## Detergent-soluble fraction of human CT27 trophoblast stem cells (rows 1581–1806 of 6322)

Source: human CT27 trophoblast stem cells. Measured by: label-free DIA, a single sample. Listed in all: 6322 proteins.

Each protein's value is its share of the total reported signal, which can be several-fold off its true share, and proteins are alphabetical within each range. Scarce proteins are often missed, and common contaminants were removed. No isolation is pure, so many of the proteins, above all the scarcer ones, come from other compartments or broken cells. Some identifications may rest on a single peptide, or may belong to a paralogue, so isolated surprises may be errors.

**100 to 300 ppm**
- AAAS, Aladin [Q9NRG9] [annotated in: nucleus and nuclear pore complex]
- AATF, Protein AATF [Q9NY61] [annotated in: nucleus and nucleolus]
- ABCD3, ATP-binding cassette sub-family D member 3 [P28288] [annotated in: peroxisome]
- ABCF1, ATP-binding cassette sub-family F member 1 [Q8NE71] [annotated in: cytoplasm and nucleus]
- ALDH1B1, Aldehyde dehydrogenase X, mitochondrial [P30837] [annotated in: mitochondrion]
- ASNS, Asparagine synthetase [glutamine-hydrolyzing] [P08243]
- B4GALT4, Beta-1,4-galactosyltransferase 4 [O60513] [annotated in: Golgi and secreted]
- BCL2L1, Bcl-2-like protein 1 [Q07817] [annotated in: mitochondrion and cytoplasmic vesicle]
- BLMH, Bleomycin hydrolase [Q13867] [annotated in: cytoplasm and cytoplasmic granule]
- CAD, Multifunctional protein CAD [P27708] [annotated in: cytoplasm and nucleus]
- CAPZA2, F-actin-capping protein subunit alpha-2 [P47755]
- CD320, CD320 antigen [Q9NPF0] [annotated in: cell membrane]
- CD47, Leukocyte surface antigen CD47 [Q08722] [annotated in: cell membrane]
- COPS8, COP9 signalosome complex subunit 8 [Q99627] [annotated in: cytoplasm and nucleus]
- COX6A1, Cytochrome c oxidase subunit 6A1, mitochondrial [P12074] [annotated in: mitochondrion]
- CSTF1, Cleavage stimulation factor subunit 1 [Q05048] [annotated in: nucleus]
- DDX10, Probable ATP-dependent RNA helicase DDX10 [Q13206] [annotated in: cytoplasm and nucleus]
- DDX56, Probable ATP-dependent RNA helicase DDX56 [Q9NY93] [annotated in: nucleus and nucleolus]
- DDX6, Probable ATP-dependent RNA helicase DDX6 [P26196] [annotated in: cytoplasm and p-body]
- DNTTIP2, Deoxynucleotidyltransferase terminal-interacting protein 2 [Q5QJE6] [annotated in: nucleus and nucleolus]
- DPF2, Zinc finger protein ubi-d4 [Q92785] [annotated in: nucleus and cytoplasm]
- DYNC1LI2, Cytoplasmic dynein 1 light intermediate chain 2 [O43237] [annotated in: cytoplasm and cytoskeleton]
- DYNLRB1, Dynein light chain roadblock-type 1 [Q9NP97] [annotated in: cytoplasm and cytoskeleton]
- ECE1, Endothelin-converting enzyme 1 [P42892] [annotated in: cell membrane]
- ECHDC3, Enoyl-CoA hydratase domain-containing protein 3, mitochondrial [Q96DC8] [annotated in: mitochondrion]
- EEF1E1, Eukaryotic translation elongation factor 1 epsilon-1 [O43324] [annotated in: cytoplasm and cytosol]
- EGFR, Epidermal growth factor receptor [P00533] [annotated in: cell membrane and endoplasmic reticulum]
- EHD2, EH domain-containing protein 2 [Q9NZN4] [annotated in: cell membrane and membrane]
- ELOB, Elongin-B [Q15370] [annotated in: nucleus]
- EXOC2, Exocyst complex component 2 [Q96KP1] [annotated in: midbody and midbody ring]
- FASTKD5, FAST kinase domain-containing protein 5, mitochondrial [Q7L8L6] [annotated in: mitochondrion]
- G6PD, Glucose-6-phosphate 1-dehydrogenase [P11413] [annotated in: cytoplasm and cytosol]
- GLYR1, Cytokine-like nuclear factor N-PAC [Q49A26] [annotated in: nucleus and chromosome]
- GMEB2, Glucocorticoid modulatory element-binding protein 2 [Q9UKD1] [annotated in: nucleus and cytoplasm]
- GOLGB1, Golgin subfamily B member 1 [Q14789] [annotated in: Golgi]
- GOLT1B, Vesicle transport protein GOT1B [Q9Y3E0] [annotated in: Golgi]
- GOT1, Aspartate aminotransferase, cytoplasmic [P17174] [annotated in: cytoplasm]
- HTATIP2, Protein HTATIP2 [Q9BUP3] [annotated in: cytoplasm]
- HTRA2, Serine protease HTRA2, mitochondrial [O43464] [annotated in: mitochondrion and endoplasmic reticulum]
- IFI30, Gamma-interferon-inducible lysosomal thiol reductase [P13284] [annotated in: secreted and lysosome]
- IFITM3, Interferon-induced transmembrane protein 3 [Q01628] [annotated in: cell membrane and late endosome membrane]
- JAM3, Junctional adhesion molecule C [Q9BX67] [annotated in: cell membrane and cell junction]
- LARP4, La-related protein 4 [Q71RC2] [annotated in: cytoplasm and stress granule]
- LPCAT1, Lysophosphatidylcholine acyltransferase 1 [Q8NF37] [annotated in: endoplasmic reticulum and Golgi]
- LSR, Lipolysis-stimulated lipoprotein receptor [Q86X29] [annotated in: cell membrane and cell junction]
- LUC7L, Putative RNA-binding protein Luc7-like 1 [Q9NQ29]
- MIPEP, Mitochondrial intermediate peptidase [Q99797] [annotated in: mitochondrion]
- MIS12, Protein MIS12 homolog [Q9H081] [annotated in: chromosome and centromere]
- MRPL42, Large ribosomal subunit protein mL42 [Q9Y6G3] [annotated in: mitochondrion]
- MRPL44, Large ribosomal subunit protein mL44 [Q9H9J2] [annotated in: mitochondrion]
- MTARC1, Mitochondrial amidoxime-reducing component 1 [Q5VT66] [annotated in: mitochondrion and membrane]
- NCKAP1, Nck-associated protein 1 [Q9Y2A7] [annotated in: cell membrane and cell projection]
- NDUFB6, NADH dehydrogenase [ubiquinone] 1 beta subcomplex subunit 6 [O95139] [annotated in: mitochondrion]
- NLRP7, NACHT, LRR and PYD domains-containing protein 7 [Q8WX94]
- NMES1, Normal mucosa of esophagus-specific gene 1 protein [Q9C002] [annotated in: nucleus]
- NMT1, Glycylpeptide N-tetradecanoyltransferase 1 [P30419] [annotated in: cytoplasm and cytosol]
- NOL10, Nucleolar protein 10 [Q9BSC4] [annotated in: nucleus and nucleolus]
- NOL9, Polynucleotide 5'-hydroxyl-kinase NOL9 [Q5SY16] [annotated in: nucleus and nucleolus]
- NOP14, Nucleolar protein 14 [P78316] [annotated in: nucleus and nucleolus]
- NUP133, Nuclear pore complex protein Nup133 [Q8WUM0] [annotated in: nucleus and nuclear pore complex]
- OSBPL8, Oxysterol-binding protein-related protein 8 [Q9BZF1] [annotated in: endoplasmic reticulum and nucleus]
- PARD6B, Partitioning defective 6 homolog beta [Q9BYG5] [annotated in: cytoplasm and cell membrane]
- PEG10, Retrotransposon-derived protein PEG10 [Q86TG7] [annotated in: extracellular vesicle membrane and cytoplasm]
- PEX14, Peroxisomal membrane protein PEX14 [O75381] [annotated in: peroxisome]
- PFDN4, Prefoldin subunit 4 [Q9NQP4] [annotated in: nucleus and cytoplasm]
- PKP2, Plakophilin-2 [Q99959] [annotated in: nucleus and cell junction]
- POLR1C, DNA-directed RNA polymerases I and III subunit RPAC1 [O15160] [annotated in: nucleus and nucleolus]
- POLR1G, DNA-directed RNA polymerase I subunit RPA34 [O15446] [annotated in: nucleus and nucleolus]
- POP7, Ribonuclease P protein subunit p20 [O75817] [annotated in: nucleus and nucleolus]
- PRRC2C, Protein PRRC2C [Q9Y520] [annotated in: cytoplasm and stress granule]
- QSOX1, Sulfhydryl oxidase 1 [O00391] [annotated in: Golgi and secreted]
- RASA1, Ras GTPase-activating protein 1 [P20936] [annotated in: cytoplasm]
- RBM17, Splicing factor 45 [Q96I25] [annotated in: nucleus]
- RBM47, RNA-binding protein 47 [A0AV96] [annotated in: nucleus and cytoplasm]
- RNF13, E3 ubiquitin-protein ligase RNF13 [O43567] [annotated in: endoplasmic reticulum and late endosome membrane]
- RRP12, RRP12-like protein [Q5JTH9] [annotated in: nucleus and nucleolus]
- SLC12A9, Solute carrier family 12 member 9 [Q9BXP2] [annotated in: cell membrane and lysosome]
- SLC9A1, Sodium/hydrogen exchanger 1 [P19634] [annotated in: cell membrane and basolateral cell membrane]
- SNRPB2, U2 small nuclear ribonucleoprotein B'' [P08579] [annotated in: nucleus]
- SNX3, Sorting nexin-3 [O60493] [annotated in: early endosome and cytoplasmic vesicle]
- STRAP, Serine-threonine kinase receptor-associated protein [Q9Y3F4] [annotated in: cytoplasm and nucleus]
- SUGT1, Protein SGT1 homolog [Q9Y2Z0] [annotated in: cytoplasm and nucleus]
- TFB1M, Dimethyladenosine transferase 1, mitochondrial [Q8WVM0] [annotated in: mitochondrion]
- TGFBR3, Transforming growth factor beta receptor type 3 [Q03167] [annotated in: cell membrane and secreted]
- TP53BP1, TP53-binding protein 1 [Q12888] [annotated in: nucleus and chromosome]
- USP10, Ubiquitin carboxyl-terminal hydrolase 10 [Q14694] [annotated in: cytoplasm and nucleus]
- ZFPL1, Zinc finger protein-like 1 [O95159] [annotated in: Golgi]

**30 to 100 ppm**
- AAK1, AP2-associated protein kinase 1 [Q2M2I8] [annotated in: cell membrane and membrane]
- ACAT2, Acetyl-CoA acetyltransferase, cytosolic [Q9BWD1] [annotated in: cytoplasm and cytosol]
- ACOT7, Cytosolic acyl coenzyme A thioester hydrolase [O00154] [annotated in: cytoplasm and cytosol]
- ACP1, Low molecular weight phosphotyrosine protein phosphatase [P24666] [annotated in: cytoplasm]
- ADH5, Alcohol dehydrogenase class-3 [P11766] [annotated in: cytoplasm]
- ADPGK, ADP-dependent glucokinase [Q9BRR6] [annotated in: secreted]
- ANKFY1, Rabankyrin-5 [Q9P2R3] [annotated in: cytoplasm and endosome membrane]
- APOO, MICOS complex subunit MIC26 [Q9BUR5] [annotated in: mitochondrion and secreted]
- APOOL, MICOS complex subunit MIC27 [Q6UXV4] [annotated in: mitochondrion]
- ARID3B, AT-rich interactive domain-containing protein 3B [Q8IVW6] [annotated in: nucleus]
- ARMC6, Armadillo repeat-containing protein 6 [Q6NXE6]
- AUH, Methylglutaconyl-CoA hydratase, mitochondrial [Q13825] [annotated in: mitochondrion]
- BAG3, BAG family molecular chaperone regulator 3 [O95817] [annotated in: nucleus and cytoplasm]
- BAG6, Large proline-rich protein BAG6 [P46379] [annotated in: cytoplasm and cytosol]
- BLVRB, Flavin reductase (NADPH) [P30043] [annotated in: cytoplasm]
- BNIP1, Vesicle transport protein SEC20 [Q12981] [annotated in: endoplasmic reticulum and mitochondrion]
- BTF3L4, Transcription factor BTF3 homolog 4 [Q96K17]
- BYSL, Bystin [Q13895] [annotated in: cytoplasm and nucleus]
- C18orf32, UPF0729 protein C18orf32 [Q8TCD1] [annotated in: endoplasmic reticulum and lipid droplet]
- CBX5, Chromobox protein homolog 5 [P45973] [annotated in: nucleus and chromosome]
- CCDC167, Coiled-coil domain-containing protein 167 [Q9P0B6] [annotated in: membrane]
- CD2BP2, CD2 antigen cytoplasmic tail-binding protein 2 [O95400] [annotated in: cytoplasm and nucleus]
- CDK5RAP3, CDK5 regulatory subunit-associated protein 3 [Q96JB5] [annotated in: endoplasmic reticulum and cytoplasm]
- CDKN2AIPNL, CDKN2AIP N-terminal-like protein [Q96HQ2]
- CHERP, Calcium homeostasis endoplasmic reticulum protein [Q8IWX8] [annotated in: cytoplasm and perinuclear region]
- CHLSN, Protein cholesin [Q9BRJ6] [annotated in: secreted]
- CHMP6, Charged multivesicular body protein 6 [Q96FZ7] [annotated in: endomembrane system and endosome membrane]
- CLCC1, Chloride channel CLIC-like protein 1 [Q96S66] [annotated in: endoplasmic reticulum]
- CNIH4, Protein cornichon homolog 4 [Q9P003] [annotated in: membrane and endoplasmic reticulum]
- COTL1, Coactosin-like protein [Q14019] [annotated in: cytoplasm and cytoskeleton]
- CPSF7, Cleavage and polyadenylation specificity factor subunit 7 [Q8N684] [annotated in: nucleus and cytoplasm]
- CRIP1, Cysteine-rich protein 1 [P50238]
- CST3, Cystatin-C [P01034] [annotated in: secreted]
- CYFIP1, Cytoplasmic FMR1-interacting protein 1 [Q7L576] [annotated in: cytoplasm and perinuclear region]
- CYSTM1, Cysteine-rich and transmembrane domain-containing protein 1 [Q9H1C7] [annotated in: membrane]
- DDX39A, ATP-dependent RNA helicase DDX39A [O00148] [annotated in: nucleus and cytoplasm]
- DERL1, Derlin-1 [Q9BUN8] [annotated in: endoplasmic reticulum]
- DIDO1, Death-inducer obliterator 1 [Q9BTC0] [annotated in: cytoplasm and nucleus]
- DNM1L, Dynamin-1-like protein [O00429] [annotated in: cytoplasm and cytosol]
- DOCK9, Dedicator of cytokinesis protein 9 [Q9BZ29] [annotated in: endomembrane system]
- DRG1, Developmentally-regulated GTP-binding protein 1 [Q9Y295] [annotated in: nucleus and cytoplasm]
- DYNC1I2, Cytoplasmic dynein 1 intermediate chain 2 [Q13409] [annotated in: cytoplasm and cytoskeleton]
- DZIP1, Cilium assembly protein DZIP1 [Q86YF9] [annotated in: cytoplasm and cytoskeleton]
- EIF1AX, Eukaryotic translation initiation factor 1A, X-chromosomal [P47813] [annotated in: cytoplasm]
- ELOC, Elongin-C [Q15369] [annotated in: nucleus]
- ELOVL5, Very long chain fatty acid elongase 5 [Q9NYP7] [annotated in: endoplasmic reticulum and cell projection]
- EMC6, ER membrane protein complex subunit 6 [Q9BV81] [annotated in: endoplasmic reticulum]
- EMILIN3, EMILIN-3 [Q9NT22] [annotated in: secreted and extracellular space]
- ERN1, Serine/threonine-protein kinase/endoribonuclease IRE1 [O75460] [annotated in: endoplasmic reticulum]
- FARSA, Phenylalanine--tRNA ligase alpha subunit [Q9Y285] [annotated in: cytoplasm]
- FKBP4, Peptidyl-prolyl cis-trans isomerase FKBP4 [Q02790] [annotated in: cytoplasm and cytosol]
- GATC, Glutamyl-tRNA(Gln) amidotransferase subunit C, mitochondrial [O43716] [annotated in: mitochondrion]
- GCDH, Glutaryl-CoA dehydrogenase, mitochondrial [Q92947] [annotated in: mitochondrion]
- GDPD3, Lysophospholipase D GDPD3 [Q7L5L3] [annotated in: membrane and cytoplasm]
- GFPT1, Glutamine--fructose-6-phosphate aminotransferase [isomerizing] 1 [Q06210]
- GGH, Gamma-glutamyl hydrolase [Q92820] [annotated in: secreted and extracellular space]
- GNL3, Guanine nucleotide-binding protein-like 3 [Q9BVP2] [annotated in: nucleus and nucleolus]
- GTF2I, General transcription factor II-I [P78347] [annotated in: cytoplasm and nucleus]
- H1-10, Histone H1.10 [Q92522] [annotated in: nucleus and chromosome]
- HAPLN1, Hyaluronan and proteoglycan link protein 1 [P10915] [annotated in: secreted and extracellular space]
- HAS1, Hyaluronan synthase 1 [Q92839] [annotated in: membrane]
- HDHD5, Haloacid dehalogenase-like hydrolase domain-containing 5 [Q9BXW7]
- HEATR1, HEAT repeat-containing protein 1 [Q9H583] [annotated in: nucleus and nucleolus]
- HID1, Protein HID1 [Q8IV36] [annotated in: cytoplasm and Golgi]
- HNRNPUL1, Heterogeneous nuclear ribonucleoprotein U-like protein 1 [Q9BUJ2] [annotated in: nucleus]
- IER3IP1, Immediate early response 3-interacting protein 1 [Q9Y5U9] [annotated in: endoplasmic reticulum]
- IGF2BP2, Insulin-like growth factor 2 mRNA-binding protein 2 [Q9Y6M1] [annotated in: nucleus and cytoplasm]
- IQGAP2, Ras GTPase-activating-like protein IQGAP2 [Q13576]
- KIAA1217, Sickle tail protein homolog [Q5T5P2] [annotated in: cytoplasm and cytoskeleton]
- KIFC1, Kinesin-like protein KIFC1 [Q9BW19] [annotated in: nucleus and cytoplasm]
- LLGL2, LLGL scribble cell polarity complex component 2 [Q6P1M3] [annotated in: cytoplasm]
- LLPH, Protein LLP homolog [Q9BRT6] [annotated in: nucleus and nucleolus]
- LYPLA2, Acyl-protein thioesterase 2 [O95372] [annotated in: cytoplasm]
- MACF1, Microtubule-actin cross-linking factor 1, isoforms 1/2/3/4/5 [Q9UPN3] [annotated in: cytoplasm and cytoskeleton]
- MECR, Enoyl-[acyl-carrier-protein] reductase, mitochondrial [Q9BV79] [annotated in: mitochondrion and cytoplasm]
- METAP1, Methionine aminopeptidase 1 [P53582] [annotated in: cytoplasm]
- MGST3, Glutathione S-transferase 3, mitochondrial [O14880] [annotated in: mitochondrion]
- MIA3, Transport and Golgi organization protein 1 homolog [Q5JRA6] [annotated in: endoplasmic reticulum]
- MINPP1, Multiple inositol polyphosphate phosphatase 1 [Q9UNW1] [annotated in: endoplasmic reticulum and secreted]
- MMUT, Methylmalonyl-CoA mutase, mitochondrial [P22033] [annotated in: mitochondrion and cytoplasm]
- MRPL32, Large ribosomal subunit protein bL32m [Q9BYC8] [annotated in: mitochondrion]
- MRPL9, Large ribosomal subunit protein bL9m [Q9BYD2] [annotated in: mitochondrion]
- MST1R, Macrophage-stimulating protein receptor [Q04912] [annotated in: membrane]
- MTFR2, Mitochondrial fission regulator 2 [Q6P444] [annotated in: mitochondrion]
- NLN, Neurolysin, mitochondrial [Q9BYT8] [annotated in: mitochondrion and cytoplasm]
- NOC3L, Nucleolar complex protein 3 homolog [Q8WTT2] [annotated in: nucleus and nucleolus]
- OCLN, Occludin [Q16625] [annotated in: cell membrane and cell junction]
- OS9, Protein OS-9 [Q13438] [annotated in: endoplasmic reticulum]
- PARP1, Poly [ADP-ribose] polymerase 1 [P09874] [annotated in: chromosome and nucleus]
- PDCD11, Protein RRP5 homolog [Q14690] [annotated in: nucleus and nucleolus]
- PDLIM7, PDZ and LIM domain protein 7 [Q9NR12] [annotated in: cytoplasm and cytoskeleton]
- PDXDC1, Pyridoxal-dependent decarboxylase domain-containing protein 1 [Q6P996]
- PISD, Phosphatidylserine decarboxylase proenzyme, mitochondrial [Q9UG56] [annotated in: mitochondrion and cytoplasm]
- PLEKHA6, Pleckstrin homology domain-containing family A member 6 [Q9Y2H5]
- POGLUT3, Protein O-glucosyltransferase 3 [Q7Z4H8] [annotated in: endoplasmic reticulum]
- POLDIP3, Polymerase delta-interacting protein 3 [Q9BY77] [annotated in: nucleus and cytoplasm]
- POLR2A, DNA-directed RNA polymerase II subunit RPB1 [P24928] [annotated in: nucleus and cytoplasm]
- PPA2, Inorganic pyrophosphatase 2, mitochondrial [Q9H2U2] [annotated in: mitochondrion]
- PQBP1, Polyglutamine-binding protein 1 [O60828] [annotated in: nucleus and cytoplasmic granule]
- PRKCD, Protein kinase C delta type [Q05655] [annotated in: cytoplasm and perinuclear region]
- PSMD8, 26S proteasome non-ATPase regulatory subunit 8 [P48556]
- PUF60, Poly(U)-binding-splicing factor PUF60 [Q9UHX1] [annotated in: nucleus]
- RAB6B, Ras-related protein Rab-6B [Q9NRW1] [annotated in: Golgi and endoplasmic reticulum]
- RFC2, Replication factor C subunit 2 [P35250] [annotated in: nucleus]
- RFC5, Replication factor C subunit 5 [P40937] [annotated in: nucleus]
- RNF2, E3 ubiquitin-protein ligase RING2 [Q99496] [annotated in: nucleus and cytoplasm]
- RRP15, RRP15-like protein [Q9Y3B9]
- RRP1B, Ribosomal RNA processing protein 1 homolog B [Q14684] [annotated in: nucleus and nucleolus]
- RRS1, Ribosome biogenesis regulatory protein homolog [Q15050] [annotated in: nucleus and nucleolus]
- SAP18, Histone deacetylase complex subunit SAP18 [O00422] [annotated in: nucleus and cytoplasm]
- SDF4, 45 kDa calcium-binding protein [Q9BRK5] [annotated in: Golgi and cytoplasm]
- SEC22A, Vesicle-trafficking protein SEC22a [Q96IW7] [annotated in: endoplasmic reticulum]
- SEC23A, Protein transport protein Sec23A [Q15436] [annotated in: cytoplasmic vesicle and copii-coated vesicle membrane]
- SEPTIN7, Septin-7 [Q16181] [annotated in: cytoplasm and chromosome]
- SIN3A, Paired amphipathic helix protein Sin3a [Q96ST3] [annotated in: nucleus and nucleolus]
- SLC27A4, Long-chain fatty acid transport protein 4 [Q6P1M0] [annotated in: endoplasmic reticulum]
- SNX6, Sorting nexin-6 [Q9UNH7] [annotated in: early endosome and early endosome membrane]
- SOD2, Superoxide dismutase [Mn], mitochondrial [P04179] [annotated in: mitochondrion]
- SQLE, Squalene monooxygenase [Q14534] [annotated in: microsome membrane and endoplasmic reticulum]
- ST14, Suppressor of tumorigenicity 14 protein [Q9Y5Y6] [annotated in: membrane]
- SYAP1, Synapse-associated protein 1 [Q96A49] [annotated in: cytoplasm and perinuclear region]
- TGOLN2, Trans-Golgi network integral membrane protein 2 [O43493] [annotated in: cell membrane and Golgi]
- THOC6, THO complex subunit 6 [Q86W42] [annotated in: nucleus]
- TMBIM1, Protein lifeguard 3 [Q969X1] [annotated in: membrane and lysosome]
- TMEM120A, Transmembrane protein 120A [Q9BXJ8] [annotated in: cell membrane and nucleus]
- TMEM128, Transmembrane protein 128 [Q5BJH2] [annotated in: membrane]
- TMEM259, Membralin [Q4ZIN3] [annotated in: endoplasmic reticulum]
- TMEM87A, Transmembrane protein 87A [Q8NBN3] [annotated in: cell membrane and Golgi]
- TPBG, Trophoblast glycoprotein [Q13641] [annotated in: cell membrane]
- TPP2, Tripeptidyl-peptidase 2 [P29144] [annotated in: cytoplasm and nucleus]
- TRABD, TraB domain-containing protein [Q9H4I3]
- TRIP10, Cdc42-interacting protein 4 [Q15642] [annotated in: cytoplasm and cytoskeleton]
- TTC1, Tetratricopeptide repeat protein 1 [Q99614]
- UFL1, E3 UFM1-protein ligase 1 [O94874] [annotated in: endoplasmic reticulum and cytoplasm]
- USP17L3/USP17L5/USP17L15/…, Ubiquitin carboxyl-terminal hydrolase 17-like protein 3 [A6NCW0] [annotated in: nucleus and endoplasmic reticulum]
- WDR5, WD repeat-containing protein 5 [P61964] [annotated in: nucleus]
- WFS1, Wolframin [O76024] [annotated in: endoplasmic reticulum and cytoplasmic vesicle]
- YARS1, Tyrosine--tRNA ligase, cytoplasmic [P54577] [annotated in: cytoplasm and nucleus]
- ZC3H15, Zinc finger CCCH domain-containing protein 15 [Q8WU90] [annotated in: cytoplasm and nucleus]